== B3GAT3 – Galactosylgalactosylxylosylprotein 3-beta-glucuronosyltransferase, Sus scrofa ==

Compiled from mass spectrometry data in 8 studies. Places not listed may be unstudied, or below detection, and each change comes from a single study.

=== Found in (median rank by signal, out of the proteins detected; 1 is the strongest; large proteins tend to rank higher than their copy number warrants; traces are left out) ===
- anterior pituitary cells — #1800 of 6400 (1 study)
- granulosa cells — #1400 of 3700 (2 studies, 1400 to 1500)
- pituitary gland — #2900 of 6400 (1 study)
- longissimus dorsi muscle — #2800 of 5100 (1 study)
- liver — #3100 of 5600 (1 study)
- endometrium — #3500 of 5100 (1 study)

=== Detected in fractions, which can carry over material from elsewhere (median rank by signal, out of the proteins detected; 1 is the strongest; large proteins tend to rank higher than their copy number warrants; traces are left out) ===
- gastric parietal cells, stimulation-associated vesicles — #720 of 2400 (1 study)

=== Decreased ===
- 6 months vs 0 months old, large-body Lijiang pigs [longissimus dorsi muscle of large-body Lijiang pigs]: quantified only in large 0 mo (n=3)
- 6 months vs 0 months old, small-body Lijiang pigs [longissimus dorsi muscle of small-body Lijiang pigs]: quantified only in small 0 mo (n=3)